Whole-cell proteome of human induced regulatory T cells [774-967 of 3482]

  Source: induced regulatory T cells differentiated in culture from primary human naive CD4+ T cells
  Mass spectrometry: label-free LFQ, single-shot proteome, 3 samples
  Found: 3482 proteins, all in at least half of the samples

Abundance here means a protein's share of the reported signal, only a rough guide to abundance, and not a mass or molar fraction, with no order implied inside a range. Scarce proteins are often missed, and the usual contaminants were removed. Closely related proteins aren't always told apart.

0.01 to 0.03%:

| gene | accession | protein name |
| --- | --- | --- |
| ABCE1 | P61221 | ATP-binding cassette sub-family E member 1 |
| ABHD10 | Q9NUJ1 | Palmitoyl-protein thioesterase ABHD10, mitochondrial |
| ACADM | P11310 | Medium-chain specific acyl-CoA dehydrogenase, mitochondrial |
| AIFM1 | O95831 | Apoptosis-inducing factor 1, mitochondrial |
| AIMP1 | Q12904 | Aminoacyl tRNA synthase complex-interacting multifunctional protein 1 |
| ALDH18A1 | P54886 | Delta-1-pyrroline-5-carboxylate synthase |
| ANXA4 | P09525 | Annexin A4 |
| APMAP | Q9HDC9 | Adipocyte plasma membrane-associated protein |
| ARCN1 | P48444 | Coatomer subunit delta |
| ARHGAP25 | P42331 | Rho GTPase-activating protein 25 |
| ARHGEF6 | Q15052 | Rho guanine nucleotide exchange factor 6 |
| ATP1B3 | P54709 | Sodium/potassium-transporting ATPase subunit beta-3 |
| ATP5F1D | P30049 | ATP synthase F(1) complex subunit delta, mitochondrial |
| ATP5MG | O75964 | ATP synthase F(0) complex subunit g, mitochondrial |
| ATP6V1A | P38606 | V-type proton ATPase catalytic subunit A |
| ATXN2L | Q8WWM7 | Ataxin-2-like protein |
| BCAS2 | O75934 | Pre-mRNA-splicing factor SPF27 |
| BCLAF1 | Q9NYF8 | Bcl-2-associated transcription factor 1 |
| CAPN2 | P17655 | Calpain-2 catalytic subunit |
| CAPRIN1 | Q14444 | Caprin-1 |
| CAPZA2 | P47755 | F-actin-capping protein subunit alpha-2 |
| CARS1 | P49589 | Cysteine--tRNA ligase, cytoplasmic |
| CAST | P20810 | Calpastatin |
| CAT | P04040 | Catalase |
| CD247 | P20963 | T-cell surface glycoprotein CD3 zeta chain |
| CD47 | Q08722 | Leukocyte surface antigen CD47 |
| CD6 | P30203 | T-cell differentiation antigen CD6 |
| CDK1 | P06493 | Cyclin-dependent kinase 1 |
| CGGBP1 | Q9UFW8 | CGG triplet repeat-binding protein 1 |
| CHORDC1 | Q9UHD1 | Cysteine and histidine-rich domain-containing protein 1 |
| CKAP5 | Q14008 | Cytoskeleton-associated protein 5 |
| CMPK1 | P30085 | UMP-CMP kinase |
| CNBP | P62633 | CCHC-type zinc finger nucleic acid binding protein |
| COPS4 | Q9BT78 | COP9 signalosome complex subunit 4 |
| COX4I1 | P13073 | Cytochrome c oxidase subunit 4 isoform 1, mitochondrial |
| COX5B | P10606 | Cytochrome c oxidase subunit 5B, mitochondrial |
| CPNE3 | O75131 | Copine-3 |
| CPOX | P36551 | Oxygen-dependent coproporphyrinogen-III oxidase, mitochondrial |
| CRKL | P46109 | Crk-like protein |
| CROCC | Q5TZA2 | Rootletin |
| CSDE1 | O75534 | Cold shock domain-containing protein E1 |
| CTBP1 | Q13363 | C-terminal-binding protein 1 |
| CXCR4 | P61073 | C-X-C chemokine receptor type 4 |
| DDX23 | Q9BUQ8 | Probable ATP-dependent RNA helicase DDX23 |
| DDX24 | Q9GZR7 | ATP-dependent RNA helicase DDX24 |
| DNAJA1 | P31689 | DnaJ homolog subfamily A member 1 |
| DNAJC8 | O75937 | DnaJ homolog subfamily C member 8 |
| DNPEP | Q9ULA0 | Aspartyl aminopeptidase |
| DPP3 | Q9NY33 | Dipeptidyl peptidase 3 |
| DPY30 | Q9C005 | Protein dpy-30 homolog |
| DTYMK | P23919 | Thymidylate kinase |
| DYNLL1 | P63167 | Dynein light chain 1, cytoplasmic |
| EDF1 | O60869 | Endothelial differentiation-related factor 1 |
| EIF2S2 | P20042 | Eukaryotic translation initiation factor 2 subunit 2 |
| EIF3H | O15372 | Eukaryotic translation initiation factor 3 subunit H |
| EIF4A2 | Q14240 | Eukaryotic initiation factor 4A-II |
| EIF5B | O60841 | Eukaryotic translation initiation factor 5B |
| ELMO1 | Q92556 | Engulfment and cell motility protein 1 |
| EMD | P50402 | Emerin |
| ERP29 | P30040 | Endoplasmic reticulum resident protein 29 |
| ERP44 | Q9BS26 | Endoplasmic reticulum resident protein 44 |
| FABP5 | Q01469 | Fatty acid-binding protein 5 |
| FAM107B | Q9H098 | Protein FAM107B |
| FARSA | Q9Y285 | Phenylalanine--tRNA ligase alpha subunit |
| FAU | P62861 | Ubiquitin-like FUBI-ribosomal protein eS30 fusion protein |
| FLII | Q13045 | Protein flightless-1 homolog |
| FNBP1 | Q96RU3 | Formin-binding protein 1 |
| GATD3 | P0DPI2 | Glutamine amidotransferase-like class 1 domain-containing protein 3, mitochondrial |
| GIMAP1 | Q8WWP7 | GTPase IMAP family member 1 |
| GIMAP5 | Q96F15 | GTPase IMAP family member 5 |
| GLRX | P35754 | Glutaredoxin-1 |
| GMPS | P49915 | GMP synthase [glutamine-hydrolyzing] |
| GNB2/GNB4 | P62879 | Guanine nucleotide-binding protein G(I)/G(S)/G(T) subunit beta-2 |
| GNG2 | P59768 | Guanine nucleotide-binding protein G(I)/G(S)/G(O) subunit gamma-2 |
| GOT1 | P17174 | Aspartate aminotransferase, cytoplasmic |
| GRHPR | Q9UBQ7 | Glyoxylate reductase/hydroxypyruvate reductase |
| GRK2 | P25098 | Beta-adrenergic receptor kinase 1 |
| GRPEL1 | Q9HAV7 | GrpE protein homolog 1, mitochondrial |
| GSPT1 | P15170 | Eukaryotic peptide chain release factor GTP-binding subunit ERF3A |
| GSS | P48637 | Glutathione synthetase |
| HADH | Q16836 | Hydroxyacyl-coenzyme A dehydrogenase, mitochondrial |
| HLA-B | P01889 | HLA class I histocompatibility antigen, B alpha chain |
| HMGN2 | P05204 | Non-histone chromosomal protein HMG-17 |
| HNRNPH2 | P55795 | Heterogeneous nuclear ribonucleoprotein H2 |
| IARS2 | Q9NSE4 | Isoleucine--tRNA ligase, mitochondrial |
| IL4I1 | Q96RQ9 | L-amino-acid oxidase |
| IRF4 | Q15306 | Interferon regulatory factor 4 |
| IST1 | P53990 | IST1 homolog |
| KIF2A | O00139 | Kinesin-like protein KIF2A |
| LARS1 | Q9P2J5 | Leucine--tRNA ligase, cytoplasmic |
| LMAN2 | Q12907 | Vesicular integral-membrane protein VIP36 |
| LRRC47 | Q8N1G4 | Leucine-rich repeat-containing protein 47 |
| LSM6 | P62312 | U6 snRNA-associated Sm-like protein LSm6 |
| LYPLA2 | O95372 | Acyl-protein thioesterase 2 |
| MAGOHB/MAGOH | Q96A72 | Protein mago nashi homolog 2 |
| MBNL1 | Q9NR56 | Muscleblind-like protein 1 |
| MTCH2 | Q9Y6C9 | Mitochondrial carrier homolog 2 |
| NAA15 | Q9BXJ9 | N-alpha-acetyltransferase 15, NatA auxiliary subunit |
| NAGK | Q9UJ70 | N-acetyl-D-glucosamine kinase |
| NAT10 | Q9H0A0 | RNA cytidine acetyltransferase |
| NDRG1 | Q92597 | Protein NDRG1 |
| NDUFS2 | O75306 | NADH dehydrogenase [ubiquinone] iron-sulfur protein 2, mitochondrial |
| NDUFV1 | P49821 | NADH dehydrogenase [ubiquinone] flavoprotein 1, mitochondrial |
| NOLC1 | Q14978 | Nucleolar and coiled-body phosphoprotein 1 |
| NOP2 | P46087 | 28S rRNA (cytosine(4447)-C(5))-methyltransferase |
| NSUN2 | Q08J23 | RNA cytosine C(5)-methyltransferase NSUN2 |
| NUDT5 | Q9UKK9 | ADP-sugar pyrophosphatase |
| NUP93 | Q8N1F7 | Nuclear pore complex protein Nup93 |
| OAS2 | P29728 | 2'-5'-oligoadenylate synthase 2 |
| OCIAD2 | Q56VL3 | OCIA domain-containing protein 2 |
| OLA1 | Q9NTK5 | Obg-like ATPase 1 |
| OPA1 | O60313 | Dynamin-like GTPase OPA1, mitochondrial |
| ORM1 | P02763 | Alpha-1-acid glycoprotein 1 |
| PCNP | Q8WW12 | PEST proteolytic signal-containing nuclear protein |
| PDCD10 | Q9BUL8 | Programmed cell death protein 10 |
| PDCD5 | O14737 | Programmed cell death protein 5 |
| PDS5B | Q9NTI5 | Sister chromatid cohesion protein PDS5 homolog B |
| PEPD | P12955 | Xaa-Pro dipeptidase |
| PGLS | O95336 | 6-phosphogluconolactonase |
| PGM1 | P36871 | Phosphoglucomutase-1 |
| PHGDH | O43175 | D-3-phosphoglycerate dehydrogenase |
| PIP4K2A | P48426 | Phosphatidylinositol 5-phosphate 4-kinase type-2 alpha |
| PITPNB | P48739 | Phosphatidylinositol transfer protein beta isoform |
| PITRM1 | Q5JRX3 | Presequence protease, mitochondrial |
| PNN | Q9H307 | Pinin |
| POLR2B | P30876 | DNA-directed RNA polymerase II subunit RPB2 |
| PPID | Q08752 | Peptidyl-prolyl cis-trans isomerase D |
| PPM1G | O15355 | Protein phosphatase 1G |
| PPP1R12A | O14974 | Protein phosphatase 1 regulatory subunit 12A |
| PPP1R7 | Q15435 | Protein phosphatase 1 regulatory subunit 7 |
| PPP2CA | P67775 | Serine/threonine-protein phosphatase 2A catalytic subunit alpha isoform |
| PRPF6 | O94906 | Pre-mRNA-processing factor 6 |
| PSMB4 | P28070 | Proteasome subunit beta type-4 |
| PSMB9 | P28065 | Proteasome subunit beta type-9 |
| PSMD12 | O00232 | 26S proteasome non-ATPase regulatory subunit 12 |
| PSMD5 | Q16401 | 26S proteasome non-ATPase regulatory subunit 5 |
| PSMD6 | Q15008 | 26S proteasome non-ATPase regulatory subunit 6 |
| PSMD8 | P48556 | 26S proteasome non-ATPase regulatory subunit 8 |
| PSPC1 | Q8WXF1 | Paraspeckle component 1 |
| RAB10 | P61026 | Ras-related protein Rab-10 |
| RAD23B | P54727 | UV excision repair protein RAD23 homolog B |
| RAVER1 | Q8IY67 | Ribonucleoprotein PTB-binding 1 |
| RBBP7 | Q16576 | Histone-binding protein RBBP7 |
| RGS10 | O43665 | Regulator of G-protein signaling 10 |
| RNPEP | Q9H4A4 | Aminopeptidase B |
| RPA3 | P35244 | Replication protein A 14 kDa subunit |
| RPL35A | P18077 | Large ribosomal subunit protein eL33 |
| RPL36AL | Q969Q0 | Ribosomal protein eL42-like |
| RPL37A | P61513 | Large ribosomal subunit protein eL43 |
| RPN2 | P04844 | Dolichyl-diphosphooligosaccharide--protein glycosyltransferase subunit 2 |
| RPS23 | P62266 | Small ribosomal subunit protein uS12 |
| RPS24 | P62847 | Small ribosomal subunit protein eS24 |
| RPS28 | P62857 | Small ribosomal subunit protein eS28 |
| RPS29 | P62273 | Small ribosomal subunit protein uS14 |
| RPS6KA3 | P51812 | Ribosomal protein S6 kinase alpha-3 |
| RUVBL2 | Q9Y230 | RuvB-like 2 |
| SAE1 | Q9UBE0 | SUMO-activating enzyme subunit 1 |
| SAFB | Q15424 | Scaffold attachment factor B1 |
| SART1 | O43290 | U4/U6.U5 tri-snRNP-associated protein 1 |
| SLC25A11 | Q02978 | Mitochondrial 2-oxoglutarate/malate carrier protein |
| SMARCA2 | P51531 | SWI/SNF-related matrix-associated actin-dependent regulator of chromatin subfamily A member 2 |
| SMC2 | O95347 | Structural maintenance of chromosomes protein 2 |
| SMCHD1 | A6NHR9 | Structural maintenance of chromosomes flexible hinge domain-containing protein 1 |
| SMU1 | Q2TAY7 | WD40 repeat-containing protein SMU1 |
| SNRPA1 | P09661 | U2 small nuclear ribonucleoprotein A' |
| SRP9 | P49458 | Signal recognition particle 9 kDa protein |
| STAT3 | P40763 | Signal transducer and activator of transcription 3 |
| STK10 | O94804 | Serine/threonine-protein kinase 10 |
| STRAP | Q9Y3F4 | Serine-threonine kinase receptor-associated protein |
| SUCLG1 | P53597 | Succinate--CoA ligase [ADP/GDP-forming] subunit alpha, mitochondrial |
| TBC1D32 | Q96NH3 | Protein broad-minded |
| TCEA1 | P23193 | Transcription elongation factor A protein 1 |
| TERF2IP | Q9NYB0 | Telomeric repeat-binding factor 2-interacting protein 1 |
| THUMPD1 | Q9NXG2 | THUMP domain-containing protein 1 |
| THYN1 | Q9P016 | Thymocyte nuclear protein 1 |
| TMEM43 | Q9BTV4 | Transmembrane protein 43 |
| TNFAIP8 | O95379 | Tumor necrosis factor alpha-induced protein 8 |
| TNPO1 | Q92973 | Transportin-1 |
| TOP2A | P11388 | DNA topoisomerase 2-alpha |
| TOR1AIP1 | Q5JTV8 | Torsin-1A-interacting protein 1 |
| TPD52L2 | O43399 | Tumor protein D54 |
| TPP2 | P29144 | Tripeptidyl-peptidase 2 |
| TRAF3IP3 | Q9Y228 | TRAF3-interacting JNK-activating modulator |
| U2AF2 | P26368 | Splicing factor U2AF 65 kDa subunit |
| UBA3 | Q8TBC4 | NEDD8-activating enzyme E1 catalytic subunit |
| UBR4 | Q5T4S7 | E3 ubiquitin-protein ligase UBR4 |
| UGGT1 | Q9NYU2 | UDP-glucose:glycoprotein glucosyltransferase 1 |
| USO1 | O60763 | General vesicular transport factor p115 |
| VAPA | Q9P0L0 | Vesicle-associated membrane protein-associated protein A |
| VPS4B | O75351 | Vacuolar protein sorting-associated protein 4B |
| WAS | P42768 | Actin nucleation-promoting factor WAS |
| XRN2 | Q9H0D6 | 5'-3' exoribonuclease 2 |
| ZC3HAV1 | C9J6P4 | Zinc finger CCCH-type containing, antiviral 1 |
| ZNF207 | O43670 | BUB3-interacting and GLEBS motif-containing protein ZNF207 |